Title: ITPA Inosine triphosphate pyrophosphatase, Sus scrofa

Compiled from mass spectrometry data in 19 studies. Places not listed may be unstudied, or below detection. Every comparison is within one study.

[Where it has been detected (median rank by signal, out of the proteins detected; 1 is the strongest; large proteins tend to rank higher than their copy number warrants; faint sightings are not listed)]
liver | #1000 of 5600 (1 study)
caudate nucleus | #1500 of 5100 (1 study)
lung | #1400 of 4200 (2 studies, 1300 to 1400)
distal colon | #1200 of 3200 (1 study)
pancreatic ductal organoids | #2100 of 8300 (1 study)
cerebral cortex | #1500 of 4600 (1 study)
duodenum | #1400 of 3500 (1 study)
proximal colon | #1500 of 3500 (1 study)
longissimus dorsi muscle | #1800 of 5100 (1 study)
ileum | #1400 of 3300 (1 study)
pancreas | #2100 of 6500 (2 studies, 2000 to 2300)
jejunum | #1600 of 3500 (1 study)
IPEC-J2 cells (Sus scrofa with Salmonella enterica) | #1300 of 2100 (1 study)
sperm | #1100 of 1700 (1 study)
fermented sausage (Sus scrofa with Lactococcus lactis) | #1200 of 1900 (1 study)
airway leukocytes | #1400 of 2400 (1 study)
IPEC-J2 cells | #1400 of 2000 (1 study)
cecum | #1800 of 3500 (1 study)
anterior pituitary cells | #2500 of 6400 (1 study)
kidney | #1900 of 3300 (1 study)
skeletal muscle | #1900 of 3000 (1 study)
lung | #2400 of 4600 (1 study)
endometrium | #2500 of 5100 (1 study)
heart left ventricle | #2100 of 3500 (1 study)

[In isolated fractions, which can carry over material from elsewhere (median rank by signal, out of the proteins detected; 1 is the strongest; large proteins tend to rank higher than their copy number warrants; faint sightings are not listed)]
seminal plasma, extracellular vesicles | #480 of 1800 (1 study)

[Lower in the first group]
longissimus dorsi muscle of large-body Lijiang pigs | 6 months vs 0 months old, large-body Lijiang pigs | 1.6x (n=3)
longissimus dorsi muscle of small-body Lijiang pigs | 6 months vs 0 months old, small-body Lijiang pigs | 2.1x (n=3)